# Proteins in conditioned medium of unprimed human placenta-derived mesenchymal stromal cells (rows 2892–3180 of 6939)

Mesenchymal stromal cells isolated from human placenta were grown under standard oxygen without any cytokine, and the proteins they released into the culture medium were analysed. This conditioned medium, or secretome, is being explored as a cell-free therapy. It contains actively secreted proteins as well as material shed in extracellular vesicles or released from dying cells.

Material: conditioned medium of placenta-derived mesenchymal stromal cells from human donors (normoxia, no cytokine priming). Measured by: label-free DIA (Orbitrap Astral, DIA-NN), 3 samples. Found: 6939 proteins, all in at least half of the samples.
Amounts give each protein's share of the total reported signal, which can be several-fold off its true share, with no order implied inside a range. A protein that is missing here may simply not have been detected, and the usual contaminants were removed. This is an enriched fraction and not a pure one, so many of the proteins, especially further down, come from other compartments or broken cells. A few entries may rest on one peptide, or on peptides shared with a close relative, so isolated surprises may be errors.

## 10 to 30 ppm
symbol	accession	name
A4GALT	Q9NPC4	Lactosylceramide 4-alpha-galactosyltransferase
ABCD3	P28288	ATP-binding cassette sub-family D member 3
ACACA	Q13085	Acetyl-CoA carboxylase 1
ACHE	P22303	Acetylcholinesterase
ACIN1	Q9UKV3	Apoptotic chromatin condensation inducer in the nucleus
ACP2	P11117	Lysosomal acid phosphatase
ACYP1	P07311	Acylphosphatase-1
ADAMTS2	O95450	A disintegrin and metalloproteinase with thrombospondin motifs 2
AGO2	Q9UKV8	Protein argonaute-2
AIP	O00170	AH receptor-interacting protein
AKAP1	Q92667	A-kinase anchor protein 1, mitochondrial
AKT2	P31751	RAC-beta serine/threonine-protein kinase
ANGPTL3	Q9Y5C1	Angiopoietin-related protein 3
ANK2	Q01484	Ankyrin-2
ANLN	Q9NQW6	Anillin
AP3S1	Q92572	AP-3 complex subunit sigma-1
ARFGAP1	Q8N6T3	ADP-ribosylation factor GTPase-activating protein 1
ARGLU1	Q9NWB6	Arginine and glutamate-rich protein 1
ARL1	P40616	ADP-ribosylation factor-like protein 1
ARMC1	Q9NVT9	Armadillo repeat-containing protein 1
ARMC9	Q7Z3E5	LisH domain-containing protein ARMC9
ASF1A	Q9Y294	Histone chaperone ASF1A
ATP11B	Q9Y2G3	Phospholipid-transporting ATPase IF
ATP6V0A1	Q93050	V-type proton ATPase 116 kDa subunit a 1
ATP6V0A2	Q9Y487	V-type proton ATPase 116 kDa subunit a 2
ATP6V1D	Q9Y5K8	V-type proton ATPase subunit D
ATP6V1H	Q9UI12	V-type proton ATPase subunit H
AVEN	Q9NQS1	Cell death regulator Aven
BABAM1	Q9NWV8	BRISC and BRCA1-A complex member 1
BPGM	P07738	Bisphosphoglycerate mutase
C1QTNF5	Q9BXJ0	Complement C1q tumor necrosis factor-related protein 5
C2	P06681	Complement C2
C5orf22	Q49AR2	UPF0489 protein C5orf22
CADM1	Q9BY67	Cell adhesion molecule 1
CAMK2G	Q13555	Calcium/calmodulin-dependent protein kinase type II subunit gamma
CARHSP1	Q9Y2V2	Calcium-regulated heat-stable protein 1
CBR3	O75828	Carbonyl reductase [NADPH] 3
CCAR1	Q8IX12	Cell division cycle and apoptosis regulator protein 1
CCL20	P78556	C-C motif chemokine 20
CERS2	Q96G23	Ceramide synthase 2
CETN2	P41208	Centrin-2
CHM	P24386	Rab proteins geranylgeranyltransferase component A 1
CHPF2	Q9P2E5	Chondroitin sulfate glucuronyltransferase
CHST12	Q9NRB3	Carbohydrate sulfotransferase 12
CIAO2B	Q9Y3D0	Cytosolic iron-sulfur assembly component 2B
CKB	P12277	Creatine kinase B-type
CLASP1	Q7Z460	CLIP-associating protein 1
CMAS	Q8NFW8	N-acylneuraminate cytidylyltransferase
COG2	Q14746	Conserved oligomeric Golgi complex subunit 2
COL11A2	P13942	Collagen alpha-2(XI) chain
COMMD1	Q8N668	COMM domain-containing protein 1
COMMD10	Q9Y6G5	COMM domain-containing protein 10
COMMD4	Q9H0A8	COMM domain-containing protein 4
COX7C	P15954	Cytochrome c oxidase subunit 7C, mitochondrial
CPT1A	P50416	Carnitine O-palmitoyltransferase 1, liver isoform
CSNK1D	P48730	Casein kinase I isoform delta
CSNK2A2	P19784	Casein kinase II subunit alpha'
CSTF1	Q05048	Cleavage stimulation factor subunit 1
CTBP2	P56545	C-terminal-binding protein 2
CUL5	Q93034	Cullin-5
CXCL10	P02778	C-X-C motif chemokine 10
DCBLD1	Q8N8Z6	Discoidin, CUB and LCCL domain-containing protein 1
DCHS1	Q96JQ0	Protocadherin-16
DCTPP1	Q9H773	dCTP pyrophosphatase 1
DCXR	Q7Z4W1	L-xylulose reductase
DDRGK1	Q96HY6	DDRGK domain-containing protein 1
DDX20	Q9UHI6	Probable ATP-dependent RNA helicase DDX20
DDX27	Q96GQ7	Probable ATP-dependent RNA helicase DDX27
DDX39A	O00148	ATP-dependent RNA helicase DDX39A
DGKA	P23743	Diacylglycerol kinase alpha
DNAJC7	Q99615	DnaJ homolog subfamily C member 7
DRG2	P55039	Developmentally-regulated GTP-binding protein 2
DUSP12	Q9UNI6	Dual specificity protein phosphatase 12
EDN1	P05305	Endothelin-1
EFL1	Q7Z2Z2	Elongation factor-like GTPase 1
ELOA	Q14241	Elongin-A
ENDOD1	O94919	Endonuclease domain-containing 1 protein
EOGT	Q5NDL2	EGF domain-specific O-linked N-acetylglucosamine transferase
EPM2AIP1	Q7L775	EPM2A-interacting protein 1
ERLEC1	Q96DZ1	Endoplasmic reticulum lectin 1
ERLIN1	O75477	Erlin-1
ESRP2	Q9H6T0	Epithelial splicing regulatory protein 2
ESYT2	A0FGR8	Extended synaptotagmin-2
EVI5	O60447	Ecotropic viral integration site 5 protein homolog
EXOC7	Q9UPT5	Exocyst complex component 7
EXOC8	Q8IYI6	Exocyst complex component 8
EXOSC10	Q01780	Exosome complex component 10
EXOSC2	Q13868	Exosome complex component RRP4
EXOSC9	Q06265	Exosome complex component RRP45
FAF2	Q96CS3	FAS-associated factor 2
FAM50B	Q9Y247	Protein FAM50B
FAT4	Q6V0I7	Protocadherin Fat 4
FBLN7	Q53RD9	Fibulin-7
FCGRT	P55899	IgG receptor FcRn large subunit p51
FECH	P22830	Ferrochelatase, mitochondrial
FKBP15	Q5T1M5	FK506-binding protein 15
FKBP5	Q13451	Peptidyl-prolyl cis-trans isomerase FKBP5
FKRP	Q9H9S5	Ribitol 5-phosphate transferase FKRP
FSTL5	Q8N475	Follistatin-related protein 5
FUT11	Q495W5	GDP-fucose protein O-fucosyltransferase 4
GABARAPL2	P60520	Gamma-aminobutyric acid receptor-associated protein-like 2
GALM	Q96C23	Galactose mutarotase
GALNS	P34059	N-acetylgalactosamine-6-sulfatase
GCLC	P48506	Glutamate--cysteine ligase catalytic subunit
GCNT1	Q02742	Beta-1,3-galactosyl-O-glycosyl-glycoprotein beta-1,6-N-acetylglucosaminyltransferase
GIT2	Q14161	ARF GTPase-activating protein GIT2
GMPR2	Q9P2T1	GMP reductase 2
GNL3	Q9BVP2	Guanine nucleotide-binding protein-like 3
GOPC	Q9HD26	Golgi-associated PDZ and coiled-coil motif-containing protein
GPC4	O75487	Glypican-4
GPSM1	Q86YR5	G-protein-signaling modulator 1
GSTT1	P30711	Glutathione S-transferase theta-1
GTF2I	P78347	General transcription factor II-I
GTPBP1	O00178	GTP-binding protein 1
HAGH	Q16775	Hydroxyacylglutathione hydrolase, mitochondrial
HEG1	Q9ULI3	Protein HEG homolog 1
HIKESHI	Q53FT3	Protein Hikeshi
HMGN1	P05114	Non-histone chromosomal protein HMG-14
HNRNPH2	P55795	Heterogeneous nuclear ribonucleoprotein H2
HRAS	P01112	GTPase HRas
IFIT3	O14879	Interferon-induced protein with tetratricopeptide repeats 3
IFIT5	Q13325	Interferon-induced protein with tetratricopeptide repeats 5
IFT27	Q9BW83	Intraflagellar transport protein 27 homolog
INF2	Q27J81	Inverted formin-2
INPPL1	O15357	Phosphatidylinositol 3,4,5-trisphosphate 5-phosphatase 2
IPO11	Q9UI26	Importin-11
IRF3	Q14653	Interferon regulatory factor 3
ISOC1	Q96CN7	Isochorismatase domain-containing protein 1
KBTBD4	Q9NVX7	Kelch repeat and BTB domain-containing protein 4
KYAT1	Q16773	Kynurenine--oxoglutarate transaminase 1
KYNU	Q16719	Kynureninase
LAMTOR2	Q9Y2Q5	Ragulator complex protein LAMTOR2
LMCD1	Q9NZU5	LIM and cysteine-rich domains protein 1
MAK16	Q9BXY0	Protein MAK16 homolog
MAP2K1	Q02750	Dual specificity mitogen-activated protein kinase kinase 1
MCM7	P33993	DNA replication licensing factor MCM7
MET	P08581	Hepatocyte growth factor receptor
MGAT4B	Q9UQ53	Alpha-1,3-mannosyl-glycoprotein 4-beta-N-acetylglucosaminyltransferase B
MICAL1	Q8TDZ2	[F-actin]-monooxygenase MICAL1
MICOS10	Q5TGZ0	MICOS complex subunit MIC10
MIEN1	Q9BRT3	Migration and invasion enhancer 1
MOB3A	Q96BX8	MOB kinase activator 3A
MORF4L1	Q9UBU8	Mortality factor 4-like protein 1
MOV10	Q9HCE1	Helicase MOV-10
MRPL38	Q96DV4	Large ribosomal subunit protein mL38
MRPS15	P82914	Small ribosomal subunit protein uS15m
MST1	P26927	Hepatocyte growth factor-like protein
MTA2	O94776	Metastasis-associated protein MTA2
MYO1D	O94832	Unconventional myosin-Id
MYO6	Q9UM54	Unconventional myosin-VI
NAPRT	Q6XQN6	Nicotinate phosphoribosyltransferase
NBAS	A2RRP1	NBAS subunit of NRZ tethering complex
NCAM1	P13591	Neural cell adhesion molecule 1
NCOA5	Q9HCD5	Nuclear receptor coactivator 5
NDNF	Q8TB73	Protein NDNF
NDUFAF5	Q5TEU4	Arginine-hydroxylase NDUFAF5, mitochondrial
NDUFV2	P19404	NADH dehydrogenase [ubiquinone] flavoprotein 2, mitochondrial
NECAP2	Q9NVZ3	Adaptin ear-binding coat-associated protein 2
NECTIN1	Q15223	Nectin-1
NEDD4	P46934	E3 ubiquitin-protein ligase NEDD4
NEK7	Q8TDX7	Serine/threonine-protein kinase Nek7
NHLRC2	Q8NBF2	NHL repeat-containing protein 2
NOC3L	Q8WTT2	Nucleolar complex protein 3 homolog
NOC4L	Q9BVI4	Nucleolar complex protein 4 homolog
NOSIP	Q9Y314	Nitric oxide synthase-interacting protein
NR3C1	P04150	Glucocorticoid receptor
NSDHL	Q15738	Sterol-4-alpha-carboxylate 3-dehydrogenase, decarboxylating
NUP205	Q92621	Nuclear pore complex protein Nup205
NUP54	Q7Z3B4	Nucleoporin p54
NUP62	P37198	Nuclear pore glycoprotein p62
OPA1	O60313	Dynamin-like GTPase OPA1, mitochondrial
OPTN	Q96CV9	Optineurin
OSBPL8	Q9BZF1	Oxysterol-binding protein-related protein 8
PAPOLA	P51003	Poly(A) polymerase alpha
PCNP	Q8WW12	PEST proteolytic signal-containing nuclear protein
PDE6D	O43924	Retinal rod rhodopsin-sensitive cGMP 3',5'-cyclic phosphodiesterase subunit delta
PDPR	Q8NCN5	Pyruvate dehydrogenase phosphatase regulatory subunit, mitochondrial
PELO	Q9BRX2	Protein pelota homolog
PGAM5	Q96HS1	Serine/threonine-protein phosphatase PGAM5, mitochondrial
PIGT	Q969N2	GPI-anchor transamidase component PIGT
PIN4	Q9Y237	Peptidyl-prolyl cis-trans isomerase NIMA-interacting 4
PKN1	Q16512	Serine/threonine-protein kinase N1
PLCG1	P19174	1-phosphatidylinositol 4,5-bisphosphate phosphodiesterase gamma-1
PLRG1	O43660	Pleiotropic regulator 1
PNN	Q9H307	Pinin
POGLUT2	Q6UW63	Protein O-glucosyltransferase 2
POLDIP3	Q9BY77	Polymerase delta-interacting protein 3
POLR2A	P24928	DNA-directed RNA polymerase II subunit RPB1
PPAN	Q9NQ55	Suppressor of SWI4 1 homolog
PPAT	Q06203	Amidophosphoribosyltransferase
PPIL3	Q9H2H8	Peptidyl-prolyl cis-trans isomerase-like 3
PRKAG1	P54619	5'-AMP-activated protein kinase subunit gamma-1
PRKCA	P17252	Protein kinase C alpha type
PRKCE	Q02156	Protein kinase C epsilon type
PRMT3	O60678	Protein arginine N-methyltransferase 3
PTGR3	Q8N4Q0	Prostaglandin reductase 3
PTGS1	P23219	Prostaglandin G/H synthase 1
PTPN12	Q05209	Tyrosine-protein phosphatase non-receptor type 12
PTPRA	P18433	Receptor-type tyrosine-protein phosphatase alpha
PTPRG	P23470	Receptor-type tyrosine-protein phosphatase gamma
PTS	Q03393	6-pyruvoyl tetrahydrobiopterin synthase
PWP2	Q15269	Periodic tryptophan protein 2 homolog
PYCR1	P32322	Pyrroline-5-carboxylate reductase 1, mitochondrial
PYCR2	Q96C36	Pyrroline-5-carboxylate reductase 2
QNG1	Q5T6V5	Queuosine 5'-phosphate N-glycosylase/hydrolase
RAB22A	Q9UL26	Ras-related protein Rab-22A
RAB3D	O95716	Ras-related protein Rab-3D
RABL6	Q3YEC7	Rab-like protein 6
RAD50	Q92878	DNA repair protein RAD50
RAP2C	Q9Y3L5	Ras-related protein Rap-2c
RBM12	Q9NTZ6	RNA-binding protein 12
RELN	P78509	Reelin
REPS1	Q96D71	RalBP1-associated Eps domain-containing protein 1
RFXANK	O14593	DNA-binding protein RFXANK
RIGI	O95786	Antiviral innate immune response receptor RIG-I
RIPK1	Q13546	Receptor-interacting serine/threonine-protein kinase 1
RIPOR1	Q6ZS17	Rho family-interacting cell polarization regulator 1
RNF181	Q9P0P0	E3 ubiquitin-protein ligase RNF181
RNF25	Q96BH1	E3 ubiquitin-protein ligase RNF25
SACS	Q9NZJ4	Sacsin
SEC24B	O95487	Protein transport protein Sec24B
SEMA3A	Q14563	Semaphorin-3A
SEPTIN6	Q14141	Septin-6
SEPTIN8	Q92599	Septin-8
SETD3	Q86TU7	Actin-histidine N-methyltransferase
SFXN4	Q6P4A7	Sideroflexin-4
SHC1	P29353	SHC-transforming protein 1
SLC14A1	Q13336	Urea transporter 1
SLC25A13	Q9UJS0	Electrogenic aspartate/glutamate antiporter SLC25A13, mitochondrial
SLC4A7	Q9Y6M7	Sodium bicarbonate cotransporter 3
SLFN5	Q08AF3	Schlafen family member 5
SLIRP	Q9GZT3	SRA stem-loop-interacting RNA-binding protein, mitochondrial
SMCHD1	A6NHR9	Structural maintenance of chromosomes flexible hinge domain-containing protein 1
SNAP23	O00161	Synaptosomal-associated protein 23
SNX4	O95219	Sorting nexin-4
SNX5	Q9Y5X3	Sorting nexin-5
SNX8	Q9Y5X2	Sorting nexin-8
SPATS2L	Q9NUQ6	SPATS2-like protein
SPRYD4	Q8WW59	SPRY domain-containing protein 4
SPTLC1	O15269	Serine palmitoyltransferase 1
SRPK2	P78362	SRSF protein kinase 2
SRRM2	Q9UQ35	Serine/arginine repetitive matrix protein 2
STRA6	Q9BX79	Receptor for retinol uptake STRA6
STX7	O15400	Syntaxin-7
STXBP2	Q15833	Syntaxin-binding protein 2
SULF1	Q8IWU6	Extracellular sulfatase Sulf-1
SULF2	Q8IWU5	Extracellular sulfatase Sulf-2
TBC1D13	Q9NVG8	TBC1 domain family member 13
TBC1D22A	Q8WUA7	TBC1 domain family member 22A
TBC1D24	Q9ULP9	TBC1 domain family member 24
TBC1D9B	Q66K14	TBC1 domain family member 9B
TBL1XR1	Q9BZK7	F-box-like/WD repeat-containing protein TBL1XR1
TCIRG1	Q13488	V-type proton ATPase 116 kDa subunit a 3
TGFB3	P10600	Transforming growth factor beta-3 proprotein
TGFBR2	P37173	TGF-beta receptor type-2
TGOLN2	O43493	Trans-Golgi network integral membrane protein 2
THUMPD1	Q9NXG2	THUMP domain-containing protein 1
TIA1	P31483	Cytotoxic granule associated RNA binding protein TIA1
TIMM44	O43615	Mitochondrial import inner membrane translocase subunit TIM44
TMCO1	Q9UM00	Calcium load-activated calcium channel
TNS1	Q9HBL0	Tensin-1
TOMM22	Q9NS69	Mitochondrial import receptor subunit TOM22 homolog
TOR4A	Q9NXH8	Torsin-4A
TRA2B	P62995	Transformer-2 protein homolog beta
TRAPPC1	Q9Y5R8	Trafficking protein particle complex subunit 1
TRIM21	P19474	E3 ubiquitin-protein ligase TRIM21
TRIO	O75962	Triple functional domain protein
TRIP12	Q14669	E3 ubiquitin-protein ligase TRIP12
TRMT11	Q7Z4G4	tRNA (guanine(10)-N(2))-methyltransferase TRMT11
TRNT1	Q96Q11	CCA tRNA nucleotidyltransferase 1, mitochondrial
TTC5	Q8N0Z6	Tetratricopeptide repeat protein 5
TUBGCP2	Q9BSJ2	Gamma-tubulin complex component 2
TXNL4A	P83876	Thioredoxin-like protein 4A
UBE2D4/UBE2D1	Q9Y2X8	Ubiquitin-conjugating enzyme E2 D4
UBE4B	O95155	Ubiquitin conjugation factor E4 B
UBTF	P17480	Nucleolar transcription factor 1
UPF3B	Q9BZI7	Regulator of nonsense transcripts 3B
USP48	Q86UV5	Ubiquitin carboxyl-terminal hydrolase 48
VAMP5	O95183	Vesicle-associated membrane protein 5
VPS33A	Q96AX1	Vacuolar protein sorting-associated protein 33A
VPS45	Q9NRW7	Vacuolar protein sorting-associated protein 45
WDR26	Q9H7D7	WD repeat-containing protein 26
WLS	Q5T9L3	Protein wntless homolog
WNK1	Q9H4A3	Serine/threonine-protein kinase WNK1
XDH	P47989	Xanthine dehydrogenase/oxidase
YAP1	P46937	Transcriptional coactivator YAP1
YIPF5	Q969M3	Protein YIPF5
YTHDF3	Q7Z739	YTH domain-containing family protein 3
ZNF100	Q8IYN0	Zinc finger protein 100